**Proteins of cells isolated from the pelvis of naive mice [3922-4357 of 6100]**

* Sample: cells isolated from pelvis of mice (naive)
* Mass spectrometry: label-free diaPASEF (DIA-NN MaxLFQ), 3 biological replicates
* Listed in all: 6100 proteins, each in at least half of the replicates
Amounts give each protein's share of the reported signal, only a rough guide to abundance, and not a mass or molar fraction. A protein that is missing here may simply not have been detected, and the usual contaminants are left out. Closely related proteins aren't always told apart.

rank,gene,abundance (ppm),detected_in
3922,Mpp7,25,2/3
3923,Mib2,25,2/3
3924,Ascc2,25,3/3
3925,Nek7,25,3/3
3926,Brd2,25,3/3
3927,Hlcs,25,2/3
3928,Cyb5r4,25,3/3
3929,Eif1ad,25,3/3
3930,Kpna6/Kpna1,25,3/3
3931,Map2k4,25,3/3
3932,Mtmr12,25,3/3
3933,Thap11,25,3/3
3934,IntS13,25,3/3
3935,Lmtk2,25,3/3
3936,Rbm22,25,3/3
3937,Pfkfb1/Pfkfb4,25,3/3
3938,Lemd2,25,3/3
3939,Krit1,25,3/3
3940,Mrpl15,25,3/3
3941,Slfn14,25,3/3
3942,Tes,25,3/3
3943,Cnot4,25,3/3
3944,Amfr,25,3/3
3945,Cetn3,25,3/3
3946,Cul4b,25,3/3
3947,Slmap,25,3/3
3948,Sult1a1,25,3/3
3949,Rpl37a,25,3/3
3950,Parp3,25,3/3
3951,Mrpl38,25,3/3
3952,Ciao2b,25,2/3
3953,Atg4b,25,3/3
3954,Man1a1,25,3/3
3955,Polr1c,25,3/3
3956,Gdap1,25,2/3
3957,Lman2l,24,3/3
3958,Cstf3,24,3/3
3959,Polr2l,24,3/3
3960,Adap1,24,3/3
3961,Grip2,24,3/3
3962,Dis3l2,24,3/3
3963,Nadk2,24,3/3
3964,Ntpcr,24,3/3
3965,Smc5,24,2/3
3966,Prpf18,24,3/3
3967,Cstf2t,24,3/3
3968,Arl6ip4,24,3/3
3969,Eif2b2,24,3/3
3970,Drg2,24,3/3
3971,Pak1ip1,24,3/3
3972,Nagk,24,3/3
3973,Grsf1,24,3/3
3974,Dap3,24,3/3
3975,Mrps16,24,2/3
3976,Gnl3l,24,3/3
3977,Ifngr1,24,3/3
3978,Psmg2,24,3/3
3979,Ube2f,24,3/3
3980,Tradd,24,3/3
3981,Itga5,24,3/3
3982,Golga3,24,3/3
3983,Akr7a2,24,3/3
3984,Tbc1d2b,24,3/3
3985,Itpr1,24,3/3
3986,Dnttip1,24,3/3
3987,Prg3,24,3/3
3988,Mtx1,24,3/3
3989,Ccdc12,24,3/3
3990,Hspg2,24,3/3
3991,Wdr91,24,3/3
3992,Trim25,24,3/3
3993,Inpp4b,24,3/3
3994,Bst1,24,3/3
3995,Acad10,24,3/3
3996,Akr1b10,24,3/3
3997,Cxxc1,24,3/3
3998,Hsdl1,24,3/3
3999,Q91V76,24,3/3
4000,Polr1e,24,3/3
4001,Zwint,24,3/3
4002,Snrnp27,24,3/3
4003,Rrp1,24,3/3
4004,Itgad,24,3/3
4005,Med12,24,3/3
4006,Cebpb,24,3/3
4007,Phf6,24,3/3
4008,Gsk3b,24,3/3
4009,Mrpl9,24,3/3
4010,Mapkapk2,24,3/3
4011,Sorbs1,24,3/3
4012,Rbm28,24,3/3
4013,Fhod1,24,3/3
4014,Exosc5,24,3/3
4015,Champ1,24,3/3
4016,Wdr12,24,3/3
4017,Ppp1r8,24,3/3
4018,Rrp1b,24,3/3
4019,Traf3ip3,24,3/3
4020,Diaph2,24,3/3
4021,Mavs,24,3/3
4022,Foxk1,24,3/3
4023,Cct6b,24,3/3
4024,Gstp1,24,3/3
4025,Dpp9,24,3/3
4026,Qrich1,24,3/3
4027,Mff,24,3/3
4028,Dgkz,24,3/3
4029,Hydin,24,3/3
4030,Nop14,24,3/3
4031,Utp14a,24,3/3
4032,Paxbp1,24,3/3
4033,Akna,24,3/3
4034,Q8C708,24,3/3
4035,Sar1a,24,3/3
4036,Pus1,24,3/3
4037,Prpf38a,24,3/3
4038,Dbr1,24,3/3
4039,Gxylt1,24,3/3
4040,Gabpb1,24,3/3
4041,Clpb,24,3/3
4042,Mrpl1,24,3/3
4043,Ctnna1,24,3/3
4044,Cbr4,24,3/3
4045,Galnt2,24,3/3
4046,Exosc8,24,3/3
4047,Acap1,24,3/3
4048,Tmub2,24,3/3
4049,Derl1,24,2/3
4050,Mkrn1,24,3/3
4051,Nxt1,24,3/3
4052,Strbp,24,3/3
4053,Mcu,24,3/3
4054,Setd3,24,3/3
4055,Pdk2,24,3/3
4056,Mmrn1,24,3/3
4057,Ric8a,24,3/3
4058,Kcnj4,24,2/3
4059,Clcn7,24,3/3
4060,Vps51,23,3/3
4061,Q9D937,23,2/3
4062,Ccpg1,23,3/3
4063,Ryr1,23,3/3
4064,Clip2,23,2/3
4065,Leo1,23,3/3
4066,Gcdh,23,3/3
4067,Gadd45gip1,23,3/3
4068,Lrmda,23,3/3
4069,Itch,23,3/3
4070,Gpr108,23,3/3
4071,Irag2,23,3/3
4072,Psmd10,23,3/3
4073,Zbtb8os,23,3/3
4074,Tubb2b,23,2/3
4075,Med15,23,3/3
4076,Tbl1xr1,23,3/3
4077,Tmed2,23,3/3
4078,Dhdh,23,3/3
4079,Btk,23,3/3
4080,Fiz1,23,3/3
4081,Cpn1,23,3/3
4082,Exosc9,23,3/3
4083,Stx16,23,3/3
4084,Cand2,23,3/3
4085,Arhgap18,23,3/3
4086,B4galt6,23,2/3
4087,Chaf1a,23,3/3
4088,Trim58,23,3/3
4089,Mob2,23,3/3
4090,Mgam2-ps,23,2/3
4091,Irak3,23,3/3
4092,Rbm33,23,3/3
4093,Ssbp3,23,3/3
4094,Akt1s1,23,3/3
4095,Gipc1,23,3/3
4096,Ano6,23,3/3
4097,Rrs1,23,3/3
4098,Xpo6,23,3/3
4099,Hccs,23,3/3
4100,Tprg1l,23,3/3
4101,Fry,23,3/3
4102,Kin,23,3/3
4103,Diablo,23,3/3
4104,Grap2,23,3/3
4105,Dsp,23,2/3
4106,Ntan1,23,3/3
4107,Q6PIU9,23,3/3
4108,Trmt5,23,3/3
4109,Adipoq,23,3/3
4110,Fam234a,23,3/3
4111,Rbm5,23,3/3
4112,Itgav,23,3/3
4113,Znrd2,23,3/3
4114,Ogn,23,2/3
4115,Hsd17b8,23,3/3
4116,Prkra,23,3/3
4117,Exoc6,23,3/3
4118,Racgap1,23,3/3
4119,Ccnt1,23,3/3
4120,Rala,23,3/3
4121,Terf2,23,3/3
4122,Pik3r4,23,3/3
4123,Ppm1b,23,3/3
4124,Stx2,23,3/3
4125,Rsf1,23,3/3
4126,Grm1,23,3/3
4127,Cd79b,23,3/3
4128,Vma22,23,3/3
4129,Tnxb,23,3/3
4130,Naa40,23,3/3
4131,Med23,23,3/3
4132,Cpd,23,3/3
4133,Znfx1,23,3/3
4134,Gpcpd1,23,3/3
4135,Lin9,23,3/3
4136,Rnasel,23,3/3
4137,Sgf29,23,3/3
4138,Acad8,23,3/3
4139,Rraga,23,3/3
4140,Lima1,23,3/3
4141,Slc9a1,23,3/3
4142,Taf4,23,3/3
4143,Kdm3b,23,3/3
4144,Rif1,23,3/3
4145,Stxbp3,23,3/3
4146,Cep104,23,3/3
4147,Ubxn4,23,3/3
4148,Scfd2,23,3/3
4149,Stk32b,23,3/3
4150,Slc16a10,23,3/3
4151,Htt,23,3/3
4152,Parn,23,3/3
4153,Calcoco1,23,3/3
4154,Elp3,23,3/3
4155,Micu1,23,3/3
4156,Tm7sf3,23,3/3
4157,Gcc2,23,3/3
4158,Nufip2,23,3/3
4159,Shoc2,23,3/3
4160,Brat1,23,3/3
4161,Ptpn21,23,3/3
4162,Cep170,23,3/3
4163,Ecsit,22,3/3
4164,Sntb2,22,3/3
4165,Slc12a9,22,3/3
4166,Pitpnm1,22,3/3
4167,Klf3,22,3/3
4168,Nelfa,22,3/3
4169,Cfap20,22,3/3
4170,Wdr45,22,3/3
4171,Wwp1,22,3/3
4172,Nlrx1,22,3/3
4173,Maoa,22,3/3
4174,Gpld1,22,2/3
4175,Lamb1,22,3/3
4176,Trappc4,22,3/3
4177,Setdb1,22,3/3
4178,Sdk2,22,3/3
4179,Selenoo,22,3/3
4180,Ttc27,22,3/3
4181,Clgn,22,3/3
4182,Cald1,22,3/3
4183,Myo1d,22,3/3
4184,Prmt3,22,3/3
4185,Ppp4r3a,22,3/3
4186,Camk1d,22,3/3
4187,P4ha1,22,3/3
4188,Dnajc1,22,3/3
4189,Fam221a,22,3/3
4190,Nf1,22,2/3
4191,Cdh6,22,3/3
4192,Lemd3,22,3/3
4193,Tmem209,22,2/3
4194,Acbd3,22,3/3
4195,Anapc1,22,3/3
4196,Ints4,22,3/3
4197,Sap30bp,22,3/3
4198,Cdk13,22,3/3
4199,Nelfcd,22,3/3
4200,Cd14,22,3/3
4201,Nrbf2,22,3/3
4202,Rap2a,22,3/3
4203,Golga7,22,3/3
4204,Gopc,22,3/3
4205,Fam3a,22,3/3
4206,Cops7a,22,3/3
4207,Mrrf,22,3/3
4208,H2-DMb2,22,3/3
4209,Mrpl18,22,3/3
4210,Mndal,22,3/3
4211,Nbn,22,3/3
4212,Elf4,22,3/3
4213,Rabl6,22,3/3
4214,Skp2,22,3/3
4215,Thoc7,22,3/3
4216,Col18a1,22,3/3
4217,Otulin,22,3/3
4218,Efr3a,22,3/3
4219,Agpat2,22,3/3
4220,Acy1,22,3/3
4221,Wiz,22,3/3
4222,Bin3,22,3/3
4223,Reps1,22,3/3
4224,Cmas,22,3/3
4225,Gstk1,22,3/3
4226,Ugt2b1,22,3/3
4227,Znf326,22,3/3
4228,Ints11,22,3/3
4229,Rad18,22,3/3
4230,Trex1,22,3/3
4231,Tcp11l2,22,3/3
4232,Pofut1,22,3/3
4233,Pdk1,22,3/3
4234,Grk6,22,3/3
4235,Xrcc6,22,3/3
4236,Cd300a,22,3/3
4237,Cntn1,22,3/3
4238,Ppif,22,2/3
4239,Hspa13,22,3/3
4240,Nt5dc1,22,3/3
4241,Nae1,22,3/3
4242,Tmsb15b1,22,3/3
4243,Tfeb,22,3/3
4244,Ptcd1,22,3/3
4245,Rgs18,22,3/3
4246,Snx32,22,2/3
4247,Mepce,22,3/3
4248,Irs1,22,3/3
4249,Ccdc88a,22,3/3
4250,Snf8,22,3/3
4251,Rabgef1,22,2/3
4252,Uck1,22,3/3
4253,Sp1,22,3/3
4254,Xylt1,22,2/3
4255,Tram1,22,3/3
4256,Bysl,21,3/3
4257,Sra1,21,3/3
4258,Xpr1,21,3/3
4259,Fbxo22,21,3/3
4260,Hycc1,21,3/3
4261,Pramel7,21,3/3
4262,Fstl5,21,2/3
4263,Ntaq1,21,3/3
4264,Mrpl50,21,3/3
4265,Tmem87a,21,3/3
4266,Imp3,21,2/3
4267,Abhd14b,21,3/3
4268,Babam2,21,3/3
4269,Tars3,21,3/3
4270,Ptpn2,21,3/3
4271,Tkfc,21,3/3
4272,Hsbp1,21,3/3
4273,Cep250,21,3/3
4274,Vps11,21,3/3
4275,Itpr3,21,3/3
4276,Tubgcp3,21,3/3
4277,Zc3hc1,21,3/3
4278,Gale,21,3/3
4279,Pih1d1,21,3/3
4280,Map4k5,21,3/3
4281,Dtx3l,21,3/3
4282,Hdhd5,21,3/3
4283,Ddx54,21,2/3
4284,Fam114a2,21,3/3
4285,Ikzf3,21,3/3
4286,Chd8,21,3/3
4287,Mbd3,21,3/3
4288,Tmf1,21,3/3
4289,Gmds,21,3/3
4290,Ddx47,21,3/3
4291,Fdx2,21,3/3
4292,Ifih1,21,3/3
4293,Uap1,21,3/3
4294,Rundc1,21,3/3
4295,Enpp4,21,3/3
4296,Prelp,21,3/3
4297,Maip1,21,3/3
4298,Riox2,21,3/3
4299,Gatad1,21,2/3
4300,Timm29,21,3/3
4301,Gbp3,21,3/3
4302,Unc45a,21,3/3
4303,Acbd6,21,3/3
4304,Nudt19,21,3/3
4305,Ptges2,21,3/3
4306,Gch1,21,3/3
4307,Cnn3,21,3/3
4308,Cadm1,21,3/3
4309,Erc1,21,3/3
4310,Ncapd3,21,3/3
4311,Aarsd1,21,3/3
4312,Baz2b,21,3/3
4313,Pum1,21,3/3
4314,Arih1,21,3/3
4315,Dpp8,21,3/3
4316,Ube4b,21,3/3
4317,Nmnat3,21,3/3
4318,Prpsap1,21,3/3
4319,Nemf,21,3/3
4320,Szrd1,21,3/3
4321,Rapgef6,21,3/3
4322,Brox,21,3/3
4323,Ankrd28,21,2/3
4324,Hs1bp3,21,3/3
4325,Ppl,21,3/3
4326,Milr1,21,3/3
4327,Tspan14,21,3/3
4328,Gemin5,21,3/3
4329,Mrfap1,21,3/3
4330,Dhrs7b,21,3/3
4331,Timm21,21,3/3
4332,Babam1,21,3/3
4333,Mpc1,21,3/3
4334,Nudt2,21,3/3
4335,Nt5dc2,21,3/3
4336,Actr1b,21,3/3
4337,Ncapg2,21,3/3
4338,Arfip1,21,3/3
4339,Pdia5,21,3/3
4340,Crtap,21,3/3
4341,Mmp11,21,2/3
4342,Ncoa3,21,3/3
4343,Cdc16,21,3/3
4344,Sco2,21,3/3
4345,Nit1,21,3/3
4346,Ndel1,21,3/3
4347,Wdr89,21,2/3
4348,Flt1,21,2/3
4349,Abhd16a,21,3/3
4350,Zmym2,21,3/3
4351,Zc3h14,21,3/3
4352,Enpp3,21,2/3
4353,Mrps5,21,3/3
4354,Papss2,21,3/3
4355,Sike1,21,3/3
4356,Srpk2,21,3/3
4357,Ubr5,21,3/3